Rhizobium favelukesii exoK – Beta-glucanase

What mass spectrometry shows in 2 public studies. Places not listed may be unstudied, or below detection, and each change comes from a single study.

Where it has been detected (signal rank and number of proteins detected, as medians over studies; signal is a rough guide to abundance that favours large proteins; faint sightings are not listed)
- cultured cells | rank 860 of 3300 (1 study)

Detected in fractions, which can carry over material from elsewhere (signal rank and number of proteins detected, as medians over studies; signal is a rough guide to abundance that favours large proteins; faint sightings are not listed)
- cultured cells, culture medium | rank 78 of 1000 (1 study)
- cultured cells, membranes | rank 260 of 2800 (1 study)
- cultured cells, cytosol | rank 310 of 1800 (1 study)